# RNA-binding protein FUS (Fus) in Mus musculus [P56959] (entries 1 to 254 of 509)

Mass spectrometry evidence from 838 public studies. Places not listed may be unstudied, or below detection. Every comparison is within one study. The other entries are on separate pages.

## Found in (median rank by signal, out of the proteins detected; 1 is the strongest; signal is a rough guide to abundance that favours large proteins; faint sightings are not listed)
- inhibitory forebrain neurons [rank 20 of 3800 (1 study)]
- forebrain excitatory neurons [rank 27 of 4700 (1 study)]
- hepatoma cells [rank 95 of 8600 (1 study)]
- cardiac outflow tract [rank 97 of 6200 (1 study)]
- pancreatic epithelial cells [rank 99 of 5400 (1 study)]
- spermatocytes [rank 120 of 7000 (1 study)]
- muscle stem cells [rank 120 of 5900 (2 studies, 110 to 120)]
- IMG microglial cells [rank 140 of 7700 (2 studies, 110 to 170)]
- neocortex [rank 120 of 5100 (1 study)]
- retinal progenitor cells [rank 130 of 4700 (1 study)]
- neural retina [rank 160 of 6200 (2 studies, 150 to 160)]
- microglia [rank 150 of 5600 (10 studies, middle half 70 to 520)]
- cortical neurons (Mus musculus with West Nile virus) [rank 140 of 4800 (1 study)]
- neuroblastoma tumor [rank 190 of 8200 (2 studies, 100 to 270)]
- pluripotent stem cells [rank 170 of 7000 (1 study)]
- pelvis [rank 160 of 6100 (1 study)]
- γδT17 cells [rank 160 of 6100 (1 study)]
- ovary [rank 190 of 6900 (2 studies, 100 to 270)]
- Neuro-2a cells [rank 160 of 5200 (4 studies, 60 to 270)]
- pancreatic cancer cells [rank 200 of 7100 (1 study)]
- cortical GFP-negative cells [rank 150 of 3900 (2 studies, 130 to 170)]
- bone marrow pro/pre-B cells [rank 160 of 4200 (1 study)]
- Renca cells [rank 74 of 920 (1 study)]
- cancer-associated fibroblasts [rank 180 of 5500 (1 study)]
- embryonic cerebral cortex [rank 200 of 6200 (2 studies, 79 to 310)]
- dentate gyrus granule cell layer [rank 150 of 3700 (1 study)]
- dorsal root ganglion [rank 220 of 7900 (3 studies, 200 to 740)]
- thymus [rank 220 of 7800 (3 studies, 87 to 530)]
- lung adenocarcinoma cells [rank 190 of 5500 (1 study)]
- head [rank 200 of 5800 (1 study)]
- CGR8 cells [rank 200 of 6000 (1 study)]
- cortical neurons [rank 180 of 4900 (9 studies, middle half 170 to 350)]
- embryo head [rank 230 of 7400 (1 study)]
- BV-2 cells [rank 210 of 6000 (5 studies, 140 to 580)]
- spinal cord neural stem cells [rank 200 of 5400 (1 study)]
- forearm bone [rank 220 of 6400 (1 study)]
- tenocytes [rank 220 of 6200 (1 study)]
- leukemia stem cells [rank 220 of 6100 (2 studies, 210 to 230)]
- NCU10K cells [rank 170 of 3600 (1 study)]
- round spermatids [rank 230 of 6100 (2 studies, 220 to 230)]
- marginal zone B cells [rank 210 of 4900 (1 study)]
- MIN6 cells [rank 270 of 8300 (1 study)]
- splenic marginal zone B cells [rank 210 of 4900 (1 study)]
- splenic red pulp macrophages [rank 240 of 6400 (1 study)]
- pre-B cells [rank 170 of 3000 (2 studies, 95 to 240)]
- rod photoreceptors [rank 100 of 1100 (1 study)]
- spermatogonia [rank 240 of 5900 (2 studies, 180 to 300)]
- MutuDC cells [rank 250 of 6400 (1 study)]
- renal proximal tubule cells [rank 140 of 2000 (1 study)]
- retina [rank 190 of 3800 (14 studies, middle half 170 to 410)]
- peritoneal exudate cells [rank 220 of 4700 (1 study)]
- Pfa1 cells [rank 210 of 4100 (1 study)]
- natural killer cells [rank 230 of 4600 (1 study)]
- mini-oocytes [rank 270 of 6000 (1 study)]
- gastruloids [rank 250 of 5000 (1 study)]
- activated splenocytes [rank 260 of 5000 (1 study)]
- small cell lung cancer cells [rank 270 of 5700 (1 study)]
- intestinal organoids [rank 250 of 4600 (3 studies, 140 to 350)]
- C2C12 cells [rank 290 of 6100 (2 studies, 220 to 370)]
- AML12 cells [rank 240 of 4100 (3 studies, 200 to 470)]
- hippocampal CA pyramidal cell layer [rank 230 of 3800 (1 study)]
- mast cells [rank 310 of 6600 (1 study)]
- peritoneal macrophages [rank 320 of 6800 (1 study)]
- paw skin [rank 330 of 6900 (2 studies, 310 to 360)]
- hippocampal neurons [rank 340 of 7300 (2 studies, 230 to 450)]
- spleen [rank 310 of 6100 (13 studies, middle half 260 to 600)]
- MEF cells [rank 290 of 5100 (1 study)]
- Hepa 1-6 cells [rank 310 of 6100 (2 studies, 290 to 340)]
- peritoneal mast cells [rank 280 of 4700 (1 study)]
- liver sinusoidal endothelial cells [rank 320 of 6500 (1 study)]
- ML-1 cells [rank 340 of 7000 (1 study)]
- iKras PDAC cells [rank 290 of 5100 (1 study)]
- mammary tumor cells [rank 220 of 2800 (2 studies, 180 to 250)]
- bone marrow inflammatory monocytes [rank 340 of 6700 (1 study)]
- calvarial osteoblasts [rank 290 of 4800 (1 study)]
- bone marrow stromal cells [rank 120 of 800 (1 study)]
- femur [rank 260 of 3700 (2 studies, 120 to 390)]
- neural progenitor cells [rank 210 of 2400 (3 studies, 160 to 360)]
- bone marrow neutrophils [rank 270 of 4000 (3 studies, 230 to 1100)]
- embryonic stem cells [rank 310 of 4900 (26 studies, middle half 150 to 410)]
- preMegE bone marrow progenitors [rank 280 of 4200 (1 study)]
- embryonic fibroblasts [rank 310 of 4800 (26 studies, middle half 250 to 450)]
- primary myoblasts [rank 310 of 5000 (2 studies, 240 to 390)]
- bEnd.3 cells [rank 330 of 5300 (2 studies, 220 to 430)]
- BMA3.1A7 cells [rank 330 of 5500 (1 study)]
- activated B cells [rank 400 of 7800 (2 studies, 340 to 460)]
- spinal cord stem cell cultures [rank 320 of 4900 (1 study)]
- intestinal epithelial cells [rank 390 of 7300 (1 study)]
- cortical cultures [rank 240 of 2700 (2 studies, 49 to 430)]
- large intestine [rank 400 of 7300 (1 study)]
- CD4+ T cells [rank 360 of 6100 (9 studies, middle half 300 to 580)]
- neural stem cells [rank 280 of 3600 (4 studies, 82 to 500)]
- calvaria [rank 320 of 4600 (1 study)]
- back skin [rank 280 of 3600 (1 study)]
- T cells [rank 340 of 5100 (4 studies, 160 to 580)]
- blood progenitor cells [rank 430 of 8300 (1 study)]
- kidney medullary cells [rank 310 of 4200 (1 study)]
- lymph node T cells [rank 400 of 7000 (1 study)]
- cytotoxic T cells [rank 390 of 6600 (5 studies, 340 to 630)]
- testis [rank 360 of 5500 (8 studies, middle half 240 to 500)]
- CD8+ T cells [rank 390 of 6500 (15 studies, middle half 270 to 470)]
- lineage-negative bone marrow cells [rank 310 of 4000 (1 study)]
- skin fibroblasts [rank 360 of 5400 (1 study)]
- glomerular endothelial cells [rank 320 of 4000 (1 study)]
- visceral adipose tissue [rank 400 of 6300 (2 studies, 340 to 460)]
- colon epithelium (Mus musculus with Citrobacter rodentium) [rank 400 of 6300 (1 study)]
- cone photoreceptors [rank 170 of 1100 (1 study)]
- macrophages [rank 380 of 5500 (2 studies, 180 to 580)]
- liver endothelial cells [rank 330 of 4100 (1 study)]
- bone marrow monocytes [rank 330 of 4100 (1 study)]
- cortical thymic epithelial cells [rank 280 of 2900 (1 study)]
- fetal liver HSPCs [rank 320 of 3800 (1 study)]
- cecal submucosal edema [rank 240 of 2100 (1 study)]
- AML cells [rank 400 of 5600 (1 study)]
- C2C12 myotubes [rank 330 of 3800 (3 studies, 310 to 420)]
- pancreatic islets [rank 410 of 5700 (6 studies, 180 to 1700)]
- cerebellum [rank 330 of 3600 (11 studies, middle half 210 to 500)]
- primary neurons [rank 390 of 5000 (2 studies, 290 to 480)]
- Hoxb8-FL cells [rank 280 of 2600 (1 study)]
- 3T3-L1 adipocytes [rank 300 of 3000 (1 study)]
- CLU177 cells [rank 360 of 4100 (1 study)]
- immortalized bone marrow-derived macrophages [rank 380 of 4400 (5 studies, 320 to 620)]
- osteoclasts [rank 330 of 3400 (1 study)]
- RAW264.7 cells [rank 360 of 3800 (6 studies, 240 to 630)]
- small intestine [rank 420 of 5200 (3 studies, 370 to 450)]
- preCFU-E bone marrow progenitors [rank 390 of 4400 (1 study)]
- gonadal white adipocytes [rank 510 of 7600 (1 study)]
- NSC-34 cells [rank 470 of 6300 (1 study)]
- fibroblasts [rank 410 of 4800 (1 study)]
- E0771 cells [rank 460 of 6000 (1 study)]
- Pfa1 embryonic fibroblasts [rank 260 of 1900 (1 study)]
- blood myeloid cells [rank 470 of 6000 (1 study)]
- gonadal adipose tissue [rank 500 of 6400 (1 study)]
- RAW264.7 cells (Mus musculus with Streptococcus suis) [rank 330 of 2800 (1 study)]
- Th17 cells [rank 430 of 4600 (2 studies, 230 to 640)]
- Y1 cells [rank 370 of 3400 (1 study)]
- intestine [rank 560 of 7600 (3 studies, 190 to 2200)]
- cerebral microvessels [rank 310 of 2300 (1 study)]
- LSK hematopoietic stem and progenitor cells [rank 260 of 1500 (1 study)]
- B cells [rank 520 of 6000 (3 studies, 290 to 1500)]
- somatosensory cortex [rank 110 of 250 (1 study)]
- brainstem [rank 470 of 5000 (2 studies, 420 to 530)]
- hematopoietic stem cells [rank 260 of 1500 (3 studies, 130 to 260)]
- muscle satellite cells [rank 350 of 2700 (1 study)]
- splenic CD4+ T cells [rank 280 of 1700 (1 study)]
- small intestine epithelium [rank 450 of 4200 (2 studies, 250 to 640)]
- kidney glomerulus [rank 650 of 8800 (1 study)]
- spleen B cells [rank 530 of 5900 (2 studies, 520 to 540)]
- mesangial cells [rank 410 of 3500 (1 study)]
- J774A.1 cells [rank 540 of 5900 (1 study)]
- stomach [rank 620 of 7700 (3 studies, 420 to 1300)]
- muscle-tendon junction [rank 410 of 3400 (1 study)]
- T-cell blasts [rank 450 of 4100 (1 study)]
- blastocyst [rank 460 of 4200 (5 studies, 170 to 810)]
- Hoxb8 progenitor cells [rank 490 of 4800 (1 study)]
- lung endothelial cells [rank 220 of 900 (1 study)]
- jejunum [rank 530 of 5400 (3 studies, 420 to 3100)]
- astrocytes [rank 600 of 6800 (2 studies, 280 to 930)]
- frontal cortex [rank 540 of 5400 (2 studies, 500 to 580)]
- activated T cells [rank 350 of 2300 (1 study)]
- glomerulus [rank 480 of 4200 (5 studies, 260 to 960)]
- brain endothelial cells [rank 420 of 3100 (7 studies, 250 to 940)]
- mIMCD-3 cells [rank 540 of 5100 (2 studies, 390 to 680)]
- cultured hippocampal neurons [rank 510 of 4400 (1 study)]
- cortical cultures (Mus musculus with Human alphaherpesvirus 1) [rank 490 of 4100 (1 study)]
- NIH-3T3 cells [rank 500 of 4300 (9 studies, middle half 290 to 570)]
- TtT/GF cells [rank 350 of 2000 (1 study)]
- subcutaneous white adipose tissue [rank 620 of 6100 (3 studies, 550 to 1400)]
- glomeruli [rank 790 of 9700 (1 study)]
- forepaw [rank 470 of 3500 (1 study)]
- LM3 cells [rank 610 of 5800 (1 study)]
- tail tendon [rank 390 of 2300 (1 study)]
- Ba/F3 cells [rank 570 of 4900 (3 studies, 320 to 890)]
- primary hepatocytes [rank 580 of 4900 (2 studies, 180 to 990)]
- liver-recruited macrophages [rank 570 of 4600 (1 study)]
- granulosa cells [rank 480 of 3200 (1 study)]
- spleen T cells [rank 490 of 3300 (1 study)]
- midbrain [rank 610 of 5100 (1 study)]
- lung [rank 630 of 5400 (20 studies, middle half 390 to 950)]
- MPC3 cells [rank 440 of 2500 (1 study)]
- distal colon [rank 680 of 6000 (1 study)]
- RIL-175 cells [rank 380 of 1900 (1 study)]
- bone marrow [rank 590 of 4400 (4 studies, 290 to 840)]
- hepatocellular carcinoma tumor [rank 290 of 1100 (1 study)]
- subcutaneous adipose tissue [rank 700 of 6200 (2 studies, 480 to 920)]
- Hoxb8-derived macrophages [rank 580 of 4300 (1 study)]
- heart endothelial cells [rank 260 of 820 (1 study)]
- immortalized macrophages [rank 640 of 4900 (1 study)]
- proximal colon [rank 710 of 5900 (1 study)]
- cerebral cortex [rank 610 of 4400 (16 studies, middle half 450 to 850)]
- activated CD4+ T cells [rank 630 of 4600 (2 studies, 450 to 810)]
- skin [rank 480 of 2600 (4 studies, 250 to 790)]
- induced regulatory T cells [rank 600 of 3800 (1 study)]
- diaphragm [rank 760 of 6100 (1 study)]
- thoracic aorta [rank 870 of 7900 (1 study)]
- CT26 cells [rank 450 of 2100 (1 study)]
- lung tumor-derived cells [rank 420 of 1800 (1 study)]
- lung tumor [rank 710 of 5000 (2 studies, 210 to 1200)]
- sublingual gland [rank 630 of 3900 (1 study)]
- colon epithelial cells [rank 700 of 4700 (5 studies, 540 to 920)]
- hematopoietic progenitor cells [rank 830 of 6600 (1 study)]
- pericytes [rank 740 of 5000 (1 study)]
- colon (Mus musculus with Citrobacter rodentium) [rank 720 of 4700 (1 study)]
- spinal cord macrophages [rank 950 of 8400 (1 study)]
- kidney tubules [rank 820 of 6100 (2 studies, 710 to 920)]
- lens [rank 580 of 3100 (2 studies, 420 to 750)]
- hippocampal graft (Homo sapiens with Mus musculus) [rank 930 of 7600 (1 study)]
- prefrontal cortex [rank 800 of 5600 (4 studies, 700 to 1100)]
- alveolar type 2 cells [rank 650 of 3700 (1 study)]
- GT1-7 cells [rank 650 of 3700 (1 study)]
- striatum [rank 730 of 4700 (11 studies, middle half 640 to 780)]
- alveolar macrophages [rank 680 of 4000 (1 study)]
- ileum [rank 650 of 3600 (2 studies, 620 to 680)]
- MC3T3 cells [rank 240 of 480 (1 study)]
- mixed forebrain culture [rank 630 of 3300 (1 study)]
- cultured microglia [rank 920 of 7000 (1 study)]
- lung fibroblasts [rank 930 of 7100 (1 study)]
- B16-F10 cells [rank 960 of 7400 (1 study)]
- hypothalamus [rank 700 of 3900 (9 studies, middle half 500 to 940)]
- adipose tissue [rank 900 of 6500 (1 study)]
- N9 microglia [rank 890 of 6300 (1 study)]
- back skin dermis [rank 490 of 1900 (1 study)]
- hepatocytes [rank 830 of 5300 (4 studies, 170 to 2000)]
- Paneth cells [rank 770 of 4600 (1 study)]
- sciatic nerve [rank 870 of 5500 (6 studies, 530 to 1300)]
- cardiac endothelial cells [rank 550 of 2100 (1 study)]
- brain [rank 810 of 4700 (44 studies, middle half 570 to 1200)]
- left ventricle [rank 820 of 4800 (5 studies, 480 to 1600)]
- LLC cells [rank 880 of 5500 (1 study)]
- bone marrow-derived macrophages [rank 780 of 4300 (12 studies, middle half 570 to 960)]
- J774A.1 cells (Mus musculus with Mycobacterium smegmatis) [rank 250 of 430 (1 study)]
- cortical astrocytes [rank 750 of 3900 (2 studies, 380 to 1100)]
- PMJ2-R cells [rank 230 of 370 (1 study)]
- pancreatic cancer organoids [rank 880 of 5100 (1 study)]
- hippocampus [rank 780 of 4100 (45 studies, middle half 600 to 980)]
- tendon [rank 670 of 3000 (2 studies, 420 to 920)]
- lung neutrophils [rank 780 of 4000 (2 studies, 490 to 1100)]
- intestinal dendritic cells [rank 300 of 580 (1 study)]
- Paneth cells (Mus musculus with Salmonella enterica) [rank 860 of 4600 (1 study)]
- suprachiasmatic nucleus [rank 500 of 1500 (1 study)]
- bone marrow-derived dendritic cells [rank 690 of 2900 (2 studies, 230 to 1200)]
- naive CD8+ T cells [rank 890 of 4700 (2 studies, 780 to 1000)]
- cecum [rank 840 of 4200 (1 study)]
- C2C12 myoblasts [rank 540 of 1700 (1 study)]
- colon crypt stem cells [rank 520 of 1600 (1 study)]
- forebrain [rank 900 of 4700 (2 studies, 700 to 1100)]
- MH22a cells [rank 1000 of 6300 (1 study)]
- dorsal root ganglion macrophages [rank 570 of 1900 (1 study)]
- thalamus [rank 950 of 5200 (2 studies, 700 to 1200)]
- cortex [rank 780 of 3400 (4 studies, 670 to 1300)]
- lymph node fibroblastic reticular cells [rank 710 of 2800 (1 study)]
- KP-1 cells [rank 820 of 3600 (1 study)]
- preosteoclasts [rank 1000 of 5600 (1 study)]
- B16 cells [rank 1000 of 5600 (1 study)]